**H671_8g19567, Bifunctional methylenetetrahydrofolate dehydrogenase/cyclohydrolase in Cricetulus griseus**

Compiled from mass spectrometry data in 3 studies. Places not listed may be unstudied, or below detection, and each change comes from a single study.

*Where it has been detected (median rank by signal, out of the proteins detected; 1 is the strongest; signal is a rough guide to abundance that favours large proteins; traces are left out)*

  V79 cells — rank 290 of 2200 (1 study)
  CHO-K1 cells — rank 350 of 820 (2 studies, 290 to 400)

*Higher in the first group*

  CHO-K1 cells from 2 L bioreactor fed-batch cultivations; day 7 vs day 3 of fed-batch cultivation: 1.7× (n=3)